Whole-cell proteome of stressed yeast with Su9-presequence Mge1 versus native Mge1

Both strains overexpressed PSD1 for 4 hours to impair mitochondrial protein import. In one, the native presequence of the co-chaperone Mge1 was replaced by the Neurospora Su9 presequence. The native Mge1 presequence is proposed to act as a signal that binds the transcription factor Pdr3 and turns on mitoCPR genes.

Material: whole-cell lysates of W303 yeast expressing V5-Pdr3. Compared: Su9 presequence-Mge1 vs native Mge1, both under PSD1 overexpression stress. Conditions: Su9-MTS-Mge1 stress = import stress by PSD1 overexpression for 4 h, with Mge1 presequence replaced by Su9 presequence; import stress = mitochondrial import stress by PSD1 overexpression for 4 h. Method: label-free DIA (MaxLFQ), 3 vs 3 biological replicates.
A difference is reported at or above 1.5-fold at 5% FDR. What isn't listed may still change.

Of 3943 proteins tested, 1 was higher and 29 lower in “Su9-MTS-Mge1 stress” than in “import stress”.

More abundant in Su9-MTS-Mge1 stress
- High-affinity hexose transporter HXT6 (HXT6) — 1.5x

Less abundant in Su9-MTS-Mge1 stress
- Dihydroorotate dehydrogenase (fumarate) (URA1) — 4.7x
- Catalase T (CTT1) — 3.1x
- ATP-dependent permease PDR15 (PDR15) — 3x
- Mitochondrial import inner membrane translocase subunit TIM9 (TIM9) — 2.7x
- Aldehyde dehydrogenase [NAD(P)+] 2 (ALD3) — 2.7x
- Transketolase 2 (TKL2) — 2.3x
- NADPH-dependent methylglyoxal reductase GRE2 (GRE2) — 2.2x
- Plasma membrane ATPase 2 (PMA2) — 2.1x
- Multifunctional protein URA2 (URA2) — 2.1x
- 6-phosphogluconate dehydrogenase, decarboxylating 2 (GND2) — 2x
- UPF0659 protein YMR090W (YMR090W) — 2x
- Putative aryl-alcohol dehydrogenase AAD16 (AAD16) — 2x
- Probable diacetyl reductase [(R)-acetoin forming] 2 (BDH2) — 1.9x
- 6,7-dimethyl-8-ribityllumazine synthase (RIB4) — 1.9x
- Uncharacterized protein YGR035C (YGR035C) — 1.9x
- Uncharacterized oxidoreductase YKL107W (YKL107W) — 1.9x
- Heat shock protein SSA3 (SSA3) — 1.8x
- Protein FMP16, mitochondrial (FMP16) — 1.8x
- Uridine permease (FUI1) — 1.8x
- Mitochondrial import inner membrane translocase subunit TIM10 (TIM10) — 1.8x
- Protein HBT1 (HBT1) — 1.7x
- Dihydroorotase (URA4) — 1.7x
- Heat shock protein 42 (HSP42) — 1.6x
- Restriction of telomere capping protein 3 (RTC3) — 1.6x
- Urea amidolyase (DUR1,2) — 1.6x
- Protein SNQ2 (SNQ2) — 1.6x
- Phosphatidylinositol transfer protein PDR16 (PDR16) — 1.6x
- Probable glutathione-independent glyoxalase HSP33 (HSP33/SNO4/HSP32) — 1.5x
- Altered inheritance of mitochondria protein 19, mitochondrial (AIM19) — 1.5x

Pdr3-regulated transporters PDR15 and SNQ2 and the lipid-transfer protein PDR16 are lower in the Su9-presequence strain, along with stress enzymes CTT1, GRE2 and AAD16. The Su9 strain was derived separately, and the shifts in pyrimidine enzymes (URA1, URA2, URA4 lower, URA3 higher) may be strain background rather than signaling.